Small molecules identified in black tea (Camellia sinensis) by LC-MS/MS

Black tea is made from Camellia sinensis leaves that are fully oxidised after picking, which turns much of the leaf's catechins into larger pigments such as theaflavins and thearubigins. Here the tea was extracted in ethanol and analysed by reversed-phase liquid chromatography with positive-mode tandem mass spectrometry. Compounds were named by matching their fragment spectra to reference libraries.

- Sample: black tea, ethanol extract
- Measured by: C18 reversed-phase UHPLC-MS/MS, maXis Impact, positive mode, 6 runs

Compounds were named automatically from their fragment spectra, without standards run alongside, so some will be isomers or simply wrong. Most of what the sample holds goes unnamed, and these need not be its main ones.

5'-Deoxy-5'-(methylsulfinyl)adenosine: seen in 6 of 6 runs; Theobromine: seen in 6 of 6 runs; Tryptophan: seen in 6 of 6 runs; Tyrosine: seen in 5 of 6 runs; Epigallocatechin: seen in 4 of 6 runs; Loliolide: seen in 3 of 6 runs; Phenylalanine: seen in 2 of 6 runs.

The list includes the catechin epigallocatechin, the methylxanthine theobromine and the aromatic amino acids. Loliolide is a breakdown product of carotenoids that is known from tea leaves.